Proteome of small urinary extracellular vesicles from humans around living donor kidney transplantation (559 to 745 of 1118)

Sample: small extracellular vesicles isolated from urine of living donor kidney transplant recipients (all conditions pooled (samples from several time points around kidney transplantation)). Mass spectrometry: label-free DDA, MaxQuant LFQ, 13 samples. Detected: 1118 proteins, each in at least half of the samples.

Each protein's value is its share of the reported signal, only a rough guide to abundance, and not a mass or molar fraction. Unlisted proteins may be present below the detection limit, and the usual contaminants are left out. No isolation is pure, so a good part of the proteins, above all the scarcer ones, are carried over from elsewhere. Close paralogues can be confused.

Bone marrow stromal antigen 2 (BST2): 120 ppm, seen in 9 of 13, annotated in: Golgi and cell membrane; Alkaline phosphatase, tissue-nonspecific isozyme (ALPL): 120 ppm, annotated in: cell membrane and extracellular vesicle membrane; Large ribosomal subunit protein uL16 (RPL10): 120 ppm, seen in 11 of 13, annotated in: cytoplasm; 1-phosphatidylinositol 4,5-bisphosphate phosphodiesterase delta-1 (PLCD1): 120 ppm, seen in 10 of 13; Putative RNA-binding protein Luc7-like 2 (LUC7L2): 120 ppm, annotated in: nucleus and nucleoplasm; ADP-ribosylation factor-like protein 15 (ARL15): 120 ppm, seen in 12 of 13; Heterogeneous nuclear ribonucleoproteins C1/C2 (HNRNPC): 120 ppm, annotated in: nucleus; Vesicle-associated membrane protein 3 (VAMP3): 120 ppm, annotated in: early endosome membrane and recycling endosome membrane; Phosphoglucomutase-1 (PGM1): 110 ppm, seen in 11 of 13, annotated in: cytoplasm; rRNA 2'-O-methyltransferase fibrillarin (FBL): 110 ppm, seen in 7 of 13, annotated in: nucleus and nucleolus.
EGF-containing fibulin-like extracellular matrix protein 2 (EFEMP2): 110 ppm, seen in 11 of 13, annotated in: secreted and extracellular space; Vitamin D-binding protein (GC): 110 ppm, seen in 12 of 13, annotated in: secreted; HLA class II histocompatibility antigen, DM beta chain (HLA-DMB): 110 ppm, annotated in: late endosome membrane and lysosome; E3 ubiquitin-protein ligase TRIM47 (TRIM47): 110 ppm, seen in 10 of 13, annotated in: cytoplasm and nucleus; Angiotensin-converting enzyme 2 (ACE2): 110 ppm, seen in 9 of 13, annotated in: secreted and cell membrane; Latent-transforming growth factor beta-binding protein 2 (LTBP2): 110 ppm, seen in 11 of 13, annotated in: secreted and extracellular space; Gamma-butyrobetaine dioxygenase (BBOX1): 110 ppm, annotated in: cytoplasm; Tetranectin (CLEC3B): 110 ppm, seen in 11 of 13, annotated in: secreted; Large ribosomal subunit protein eL43 (RPL37A): 110 ppm, seen in 11 of 13, annotated in: cytoplasm; Cholesteryl ester transfer protein (CETP): 110 ppm, seen in 10 of 13, annotated in: secreted.
Stromal cell-derived factor 1 (CXCL12): 110 ppm, seen in 11 of 13, annotated in: secreted; Extracellular superoxide dismutase [Cu-Zn] (SOD3): 110 ppm, seen in 10 of 13, annotated in: secreted and extracellular space; Chloride intracellular channel protein 6 (CLIC6): 110 ppm, seen in 10 of 13, annotated in: cytoplasm and cell membrane; Galectin-3 (LGALS3): 110 ppm, seen in 12 of 13, annotated in: cytoplasm and nucleus; Ubiquitin carboxyl-terminal hydrolase isozyme L1 (UCHL1): 110 ppm, seen in 12 of 13, annotated in: cytoplasm and endoplasmic reticulum; ADP-ribosylation factor-like protein 13B (ARL13B): 110 ppm, seen in 12 of 13, annotated in: cell projection and cilium membrane; Heterogeneous nuclear ribonucleoprotein A0 (HNRNPA0): 110 ppm, seen in 10 of 13, annotated in: nucleus; Coagulation factor XI (F11): 110 ppm, seen in 8 of 13, annotated in: secreted; Ras-related protein Rab-2A (RAB2A/RAB2B): 110 ppm, seen in 11 of 13, annotated in: endoplasmic reticulum and melanosome; Desmoplakin (DSP): 110 ppm, seen in 12 of 13, annotated in: cell junction and desmosome.
Multiple epidermal growth factor-like domains protein 8 (MEGF8): 100 ppm, seen in 10 of 13, annotated in: membrane; Heterogeneous nuclear ribonucleoproteins A2/B1 (HNRNPA2B1): 100 ppm, annotated in: nucleus and nucleoplasm; Non-selective voltage-gated ion channel VDAC2 (VDAC2): 100 ppm, seen in 10 of 13, annotated in: mitochondrion and membrane; Matrix-remodeling-associated protein 5 (MXRA5): 100 ppm, seen in 8 of 13, annotated in: secreted; CD151 antigen (CD151): 100 ppm, seen in 8 of 13, annotated in: cell membrane; Actin-related protein 2 (ACTR2): 100 ppm, seen in 11 of 13, annotated in: cytoplasm and cytoskeleton; Immunoglobulin lambda-like polypeptide 5 (IGLL5/IGLC1): 100 ppm, annotated in: secreted; Proto-oncogene tyrosine-protein kinase Src (SRC): 100 ppm, seen in 11 of 13, annotated in: cell membrane and mitochondrion; Methanethiol oxidase (SELENBP1): 100 ppm, seen in 11 of 13, annotated in: nucleus and cytoplasm; Rho-related GTP-binding protein RhoB (RHOB): 100 ppm, seen in 12 of 13, annotated in: late endosome membrane and cell membrane.
Vacuolar protein-sorting-associated protein 25 (VPS25): 100 ppm, seen in 10 of 13, annotated in: cytoplasm and endosome membrane; Ester hydrolase C11orf54 (C11orf54): 100 ppm, seen in 12 of 13, annotated in: nucleus and cytoplasm; Glycerophosphocholine cholinephosphodiesterase ENPP6 (ENPP6): 100 ppm, seen in 11 of 13, annotated in: cell membrane; Beta-2-glycoprotein 1 (APOH): 100 ppm, seen in 10 of 13, annotated in: secreted; Small ribosomal subunit protein uS5 (RPS2): 100 ppm, seen in 12 of 13, annotated in: cytoplasm and nucleus; Cadherin-11 (CDH11): 100 ppm, seen in 10 of 13, annotated in: cell membrane; Serine/threonine-protein kinase PAK 4 (PAK4): 100 ppm, seen in 12 of 13, annotated in: cytoplasm; Retinol-binding protein 5 (RBP5): 100 ppm, seen in 10 of 13, annotated in: cytoplasm; Flavin reductase (NADPH) (BLVRB): 99 ppm, seen in 11 of 13, annotated in: cytoplasm; Nucleobindin-1 (NUCB1): 99 ppm, seen in 11 of 13, annotated in: Golgi and cytoplasm.
Ras-related protein Rab-1B (RAB1B/RAB1C): 98 ppm, seen in 12 of 13, annotated in: cytoplasm and membrane; V-type proton ATPase 116 kDa subunit a 1 (ATP6V0A1): 97 ppm, seen in 11 of 13, annotated in: cytoplasmic vesicle and clathrin-coated vesicle membrane; Basigin (BSG): 97 ppm, seen in 10 of 13, annotated in: melanosome and cell membrane; Metalloreductase STEAP4 (STEAP4): 97 ppm, seen in 11 of 13, annotated in: cell membrane and Golgi; Glutathione S-transferase A2 (GSTA2): 96 ppm, seen in 8 of 13, annotated in: cytoplasm; Guanine nucleotide-binding protein-like 3 (GNL3): 96 ppm, seen in 8 of 13, annotated in: nucleus and nucleolus; Angiopoietin-related protein 2 (ANGPTL2): 95 ppm, seen in 9 of 13, annotated in: secreted; Neutral alpha-glucosidase AB (GANAB): 94 ppm, seen in 12 of 13, annotated in: endoplasmic reticulum and Golgi; Golgi-associated plant pathogenesis-related protein 1 (GLIPR2): 94 ppm, seen in 11 of 13, annotated in: Golgi; Phospholipase A2, membrane associated (PLA2G2A): 94 ppm, seen in 9 of 13, annotated in: secreted and cell membrane.
Heterogeneous nuclear ribonucleoprotein A1 (HNRNPA1): 94 ppm, annotated in: nucleus and cytoplasm; Centrosome and spindle pole-associated protein 1 (CSPP1): 93 ppm, seen in 10 of 13, annotated in: cytoplasm and cytoskeleton; Rho GTPase-activating protein 18 (ARHGAP18): 93 ppm, seen in 10 of 13, annotated in: cytoplasm; Serine/arginine-rich splicing factor 11 (SRSF11): 93 ppm, seen in 10 of 13, annotated in: nucleus; Alpha-N-acetylglucosaminidase (NAGLU): 93 ppm, seen in 12 of 13, annotated in: lysosome; Heterogeneous nuclear ribonucleoprotein K (HNRNPK): 91 ppm, seen in 9 of 13, annotated in: cytoplasm and nucleus; Acid sphingomyelinase-like phosphodiesterase 3b (SMPDL3B): 91 ppm, seen in 11 of 13, annotated in: secreted and cell membrane; Serine incorporator 1 (SERINC1): 90 ppm, seen in 12 of 13, annotated in: endoplasmic reticulum; Cysteine-rich protein 2 (CRIP2): 90 ppm, seen in 11 of 13; F-actin-capping protein subunit alpha-1 (CAPZA1): 90 ppm, seen in 11 of 13, annotated in: cytoplasm and cytoskeleton.
Plexin-B2 (PLXNB2): 89 ppm, seen in 11 of 13, annotated in: cell membrane; Programmed cell death protein 10 (PDCD10): 89 ppm, seen in 7 of 13, annotated in: cytoplasm and Golgi; ADP-ribosylation factor 6 (ARF6): 88 ppm, seen in 12 of 13, annotated in: cytoplasm and cytosol; Histidine-rich glycoprotein (HRG): 87 ppm, seen in 10 of 13, annotated in: secreted; Keratin, type I cytoskeletal 19 (KRT19): 87 ppm, seen in 9 of 13; Glyoxylate reductase/hydroxypyruvate reductase (GRHPR): 87 ppm, seen in 11 of 13; Multimerin-2 (MMRN2): 87 ppm, seen in 8 of 13, annotated in: secreted and extracellular space; 6-phosphogluconate dehydrogenase, decarboxylating (PGD): 86 ppm, seen in 11 of 13, annotated in: cytoplasm; CD63 antigen (CD63): 86 ppm, seen in 7 of 13, annotated in: cell membrane and lysosome; Vacuolar protein sorting-associated protein 37C (VPS37C): 86 ppm, seen in 12 of 13, annotated in: late endosome membrane.
Corticosteroid-binding globulin (SERPINA6): 86 ppm, seen in 8 of 13, annotated in: secreted; InaD-like protein (PATJ): 86 ppm, seen in 11 of 13, annotated in: cell junction and tight junction; Large ribosomal subunit protein eL32 (RPL32): 85 ppm, seen in 10 of 13, annotated in: cytoplasm; Retinoic acid receptor responder protein 2 (RARRES2): 85 ppm, annotated in: secreted; Ras-related protein Rab-27B (RAB27B): 85 ppm, seen in 10 of 13, annotated in: membrane and late endosome; Glycerol-3-phosphate dehydrogenase 1-like protein (GPD1L): 84 ppm, seen in 10 of 13, annotated in: cytoplasm; Complement component C8 beta chain (C8B): 84 ppm, seen in 9 of 13, annotated in: secreted and target cell membrane; Lipoprotein lipase (LPL): 84 ppm, seen in 10 of 13, annotated in: cell membrane and secreted; Complement factor I (CFI): 84 ppm, seen in 11 of 13, annotated in: secreted and extracellular space; Abscission/NoCut checkpoint regulator (ZFYVE19): 84 ppm, seen in 11 of 13, annotated in: cytoplasm and cytoskeleton.
High affinity cAMP-specific and IBMX-insensitive 3',5'-cyclic phosphodiesterase 8A (PDE8A): 84 ppm, seen in 10 of 13; Protein RCC2 (RCC2): 84 ppm, seen in 7 of 13, annotated in: nucleus and nucleolus; RNA-binding motif protein, X chromosome (RBMX/RBMXL1): 83 ppm, seen in 11 of 13, annotated in: nucleus; Large ribosomal subunit protein eL34 (RPL34): 83 ppm, seen in 7 of 13, annotated in: cytoplasm and cytosol; Prostaglandin reductase 1 (PTGR1): 83 ppm, seen in 9 of 13, annotated in: cytoplasm; Dystroglycan 1 (DAG1): 83 ppm, seen in 10 of 13, annotated in: secreted and extracellular space; Protein Niban 2 (NIBAN2): 82 ppm, seen in 12 of 13, annotated in: cytoplasm and cytosol; Major vault protein (MVP): 82 ppm, seen in 12 of 13, annotated in: cytoplasm and nucleus; Protein lin-7 homolog C (LIN7C): 82 ppm, seen in 11 of 13, annotated in: cell membrane and basolateral cell membrane; Ephrin-B1 (EFNB1): 82 ppm, seen in 10 of 13, annotated in: cell membrane and membrane raft.
Rho-related GTP-binding protein RhoF (RHOF): 82 ppm, seen in 11 of 13, annotated in: cell membrane and cytoplasm; Neutrophil elastase (ELANE): 81 ppm, seen in 12 of 13, annotated in: cytoplasmic vesicle and phagosome; Peroxiredoxin-5, mitochondrial (PRDX5): 81 ppm, seen in 11 of 13, annotated in: mitochondrion and cytoplasm; RNA-binding protein 39 (RBM39): 81 ppm, seen in 10 of 13, annotated in: nucleus; Disintegrin and metalloproteinase domain-containing protein 10 (ADAM10): 80 ppm, seen in 12 of 13, annotated in: cell membrane and Golgi; GTP-binding nuclear protein Ran (RAN): 80 ppm, seen in 11 of 13, annotated in: nucleus and cytoplasm; Protein phosphatase 1 regulatory subunit 21 (PPP1R21): 80 ppm, seen in 9 of 13, annotated in: early endosome; ATP-sensitive inward rectifier potassium channel 1 (KCNJ1): 80 ppm, seen in 9 of 13, annotated in: cell membrane; Long-chain-fatty-acid--CoA ligase 4 (ACSL4): 80 ppm, seen in 11 of 13, annotated in: mitochondrion and peroxisome; Quinone oxidoreductase (CRYZ): 80 ppm, annotated in: cytoplasm.
Insulin-like growth factor-binding protein complex acid labile subunit (IGFALS): 79 ppm, seen in 9 of 13, annotated in: secreted and extracellular space; Beta-1,4-glucuronyltransferase 1 (B4GAT1): 79 ppm, seen in 10 of 13, annotated in: Golgi; Biotinidase (BTD): 79 ppm, seen in 9 of 13, annotated in: secreted and extracellular space; Pre-mRNA-processing factor 19 (PRPF19): 79 ppm, seen in 8 of 13, annotated in: nucleus and nucleoplasm; Transmembrane 7 superfamily member 3 (TM7SF3): 78 ppm, seen in 10 of 13, annotated in: cell membrane; Dipeptidyl peptidase 1 (CTSC): 78 ppm, seen in 8 of 13, annotated in: lysosome; Cytoplasmic dynein 1 heavy chain 1 (DYNC1H1): 77 ppm, seen in 9 of 13, annotated in: cytoplasm and cytoskeleton; Leukocyte surface antigen CD47 (CD47): 77 ppm, seen in 7 of 13, annotated in: cell membrane; Serine/threonine-protein kinase STK11 (STK11): 77 ppm, seen in 11 of 13, annotated in: nucleus and cytoplasm; cAMP-dependent protein kinase type II-alpha regulatory subunit (PRKAR2A): 77 ppm, seen in 11 of 13, annotated in: cytoplasm and cell membrane.
ATP-dependent RNA helicase DDX3X (DDX3X/DDX3Y): 77 ppm, seen in 11 of 13, annotated in: cell membrane and nucleus; Sialidase-1 (NEU1): 77 ppm, seen in 10 of 13, annotated in: lysosome and cell membrane; Solute carrier family 13 member 2 (SLC13A2): 76 ppm, seen in 9 of 13, annotated in: apical cell membrane; Pancreatic secretory granule membrane major glycoprotein GP2 (GP2): 76 ppm, seen in 10 of 13, annotated in: zymogen granule membrane and secreted; Small ribosomal subunit protein eS4, X isoform (RPS4X): 76 ppm, seen in 11 of 13, annotated in: cytoplasm and nucleus; Trehalase (TREH): 76 ppm, seen in 10 of 13, annotated in: cell membrane; U4/U6.U5 tri-snRNP-associated protein 1 (SART1): 75 ppm, seen in 9 of 13, annotated in: nucleus; Scinderin (SCIN): 75 ppm, seen in 10 of 13, annotated in: cytoplasm and cytoskeleton; ADP-ribosylation factor-like protein 3 (ARL3): 75 ppm, seen in 9 of 13, annotated in: Golgi and cytoplasm; Kinesin-like protein KIF3A (KIF3A): 75 ppm, seen in 10 of 13, annotated in: cytoplasm and cytoskeleton.
Ribonuclease pancreatic (RNASE1): 75 ppm, seen in 7 of 13, annotated in: secreted; 5'-nucleotidase (NT5E): 75 ppm, seen in 10 of 13, annotated in: cell membrane; Heterogeneous nuclear ribonucleoprotein L (HNRNPL): 75 ppm, seen in 8 of 13, annotated in: nucleus and nucleoplasm; Nephronectin (NPNT): 74 ppm, seen in 9 of 13, annotated in: secreted and extracellular space; Twinfilin-1 (TWF1): 74 ppm, seen in 8 of 13, annotated in: cytoplasm and cytoskeleton; Transitional endoplasmic reticulum ATPase (VCP): 73 ppm, seen in 10 of 13, annotated in: cytoplasm and cytosol; P2X purinoceptor 4 (P2RX4): 72 ppm, seen in 8 of 13, annotated in: cell membrane and lysosome; Platelet-derived growth factor receptor beta (PDGFRB): 72 ppm, seen in 12 of 13, annotated in: cell membrane and cytoplasmic vesicle; Protein S100-P (S100P): 72 ppm, seen in 9 of 13, annotated in: nucleus and cytoplasm; TOM1-like protein 2 (TOM1L2): 72 ppm, seen in 11 of 13.
Ras-related protein Rab-5A (RAB5A): 72 ppm, seen in 12 of 13, annotated in: cell membrane and early endosome membrane; Mitochondrial peptide methionine sulfoxide reductase (MSRA): 72 ppm, seen in 9 of 13, annotated in: mitochondrion and cytoplasm; Plastin-3 (PLS3): 71 ppm, seen in 10 of 13, annotated in: cytoplasm; UTP--glucose-1-phosphate uridylyltransferase (UGP2): 71 ppm, seen in 9 of 13, annotated in: cytoplasm; Nectin-2 (NECTIN2): 71 ppm, seen in 9 of 13, annotated in: cell membrane; Villin-1 (VIL1): 71 ppm, seen in 11 of 13, annotated in: cytoplasm and cytoskeleton; Glutaminyl-peptide cyclotransferase (QPCT): 71 ppm, seen in 11 of 13, annotated in: secreted; Endoplasmin (HSP90B1): 71 ppm, seen in 12 of 13, annotated in: endoplasmic reticulum and sarcoplasmic reticulum lumen; Complement factor H (CFH): 71 ppm, seen in 9 of 13, annotated in: secreted; Alpha-soluble NSF attachment protein (NAPA): 71 ppm, seen in 11 of 13, annotated in: cell membrane.
Beta-1,4-galactosyltransferase 1 (B4GALT1): 70 ppm, seen in 10 of 13, annotated in: Golgi and cell membrane; Calpain-2 catalytic subunit (CAPN2): 70 ppm, seen in 9 of 13, annotated in: cytoplasm and cell membrane; Rho-related GTP-binding protein RhoC (RHOC): 70 ppm, seen in 11 of 13, annotated in: cell membrane and cleavage furrow; Carbonic anhydrase 12 (CA12): 70 ppm, seen in 12 of 13, annotated in: membrane and cell membrane; Bifunctional epoxide hydrolase 2 (EPHX2): 69 ppm, seen in 9 of 13, annotated in: cytoplasm and peroxisome; Heterogeneous nuclear ribonucleoprotein F (HNRNPF): 69 ppm, seen in 8 of 13, annotated in: nucleus and nucleoplasm; VPS9 domain-containing protein 1 (VPS9D1): 69 ppm, seen in 9 of 13; Solute carrier family 22 member 6 (SLC22A6): 69 ppm, seen in 10 of 13, annotated in: basolateral cell membrane and basal cell membrane; Inter-alpha-trypsin inhibitor heavy chain H1 (ITIH1): 69 ppm, seen in 10 of 13, annotated in: secreted; S-formylglutathione hydrolase (ESD): 68 ppm, seen in 11 of 13, annotated in: cytoplasm and cytoplasmic vesicle.
Small ribosomal subunit protein uS11 (RPS14): 68 ppm, seen in 8 of 13, annotated in: cytoplasm and nucleus; Eukaryotic translation initiation factor 5A-1 (EIF5A/EIF5A2/EIF5AL1): 68 ppm, seen in 10 of 13, annotated in: cytoplasm and nucleus; Extracellular sulfatase Sulf-2 (SULF2): 67 ppm, seen in 7 of 13, annotated in: endoplasmic reticulum and Golgi; Serum amyloid P-component (APCS): 67 ppm, seen in 8 of 13, annotated in: secreted; Leukotriene A-4 hydrolase (LTA4H): 67 ppm, seen in 9 of 13, annotated in: cytoplasm; GTPase NRas (NRAS): 66 ppm, seen in 10 of 13, annotated in: cell membrane and Golgi; Lysosome-associated membrane glycoprotein 2 (LAMP2): 66 ppm, seen in 11 of 13, annotated in: lysosome and endosome membrane; Attractin (ATRN): 66 ppm, seen in 12 of 13, annotated in: cell membrane and secreted; Junction plakoglobin (JUP): 66 ppm, seen in 11 of 13, annotated in: cell junction and adherens junction; Small VCP/p97-interacting protein (SVIP): 65 ppm, seen in 10 of 13, annotated in: membrane and smooth endoplasmic reticulum membrane.
Integrin beta-3 (ITGB3): 65 ppm, seen in 10 of 13, annotated in: cell membrane and cell projection; Large ribosomal subunit protein eL24 (RPL24): 65 ppm, seen in 8 of 13, annotated in: cytoplasm; Secreted Ly-6/uPAR domain-containing protein 2 (SLURP2): 65 ppm, seen in 7 of 13, annotated in: secreted; Nicotinate phosphoribosyltransferase (NAPRT): 64 ppm, seen in 11 of 13, annotated in: cytoplasm and cytosol; Plastin-2 (LCP1): 64 ppm, seen in 9 of 13, annotated in: cytoplasm and cytoskeleton; Kin of IRRE-like protein 1 (KIRREL1): 64 ppm, seen in 12 of 13, annotated in: cell membrane; Ras-related protein Rab-27A (RAB27A): 64 ppm, seen in 8 of 13, annotated in: membrane and melanosome; Coactosin-like protein (COTL1): 64 ppm, seen in 10 of 13, annotated in: cytoplasm and cytoskeleton; Calcyphosin (CAPS): 63 ppm, seen in 11 of 13, annotated in: cytoplasm; Inter-alpha-trypsin inhibitor heavy chain H2 (ITIH2): 63 ppm, seen in 11 of 13, annotated in: secreted.
Pyridoxal kinase (PDXK): 63 ppm, seen in 12 of 13, annotated in: cytoplasm and cytosol; Phospholipid hydroperoxide glutathione peroxidase GPX4 (GPX4): 63 ppm, seen in 10 of 13, annotated in: mitochondrion and cytoplasm; Protein S100-A14 (S100A14): 63 ppm, seen in 10 of 13, annotated in: cytoplasm; Gamma-glutamyl hydrolase (GGH): 63 ppm, seen in 10 of 13, annotated in: secreted and extracellular space; Heme-binding protein 2 (HEBP2): 63 ppm, seen in 9 of 13, annotated in: cytoplasm and mitochondrion; Serine/threonine-protein kinase PRP4 homolog (PRP4K): 62 ppm, seen in 7 of 13, annotated in: nucleus and chromosome; Aldo-keto reductase family 7 member A3 (AKR7A3): 62 ppm, seen in 10 of 13, annotated in: cytoplasm.